**Vitis vinifera VIT_13s0067g03810 Cytochrome c oxidase subunit 6b-1**

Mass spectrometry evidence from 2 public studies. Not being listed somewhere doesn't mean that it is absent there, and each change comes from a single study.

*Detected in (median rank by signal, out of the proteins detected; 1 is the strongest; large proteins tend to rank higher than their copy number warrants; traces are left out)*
* leaf petiole  no. 180 of 3900 (1 study)
* leaf petiole (Vitis vinifera with Grapevine red blotch virus)  no. 280 of 4000 (1 study)
* young leaf  no. 510 of 2400 (1 study)
* berry skin  no. 350 of 1000 (1 study)
* young leaf (Vitis vinifera with Grapevine red blotch virus)  no. 550 of 2400 (1 study)
* leaf  no. 610 of 2900 (1 study)
* leaf (Vitis vinifera with Grapevine red blotch virus)  no. 690 of 3000 (1 study)
* berry skin (Vitis vinifera with Vitis berlandieri with Vitis riparia)  no. 420 of 1000 (1 study)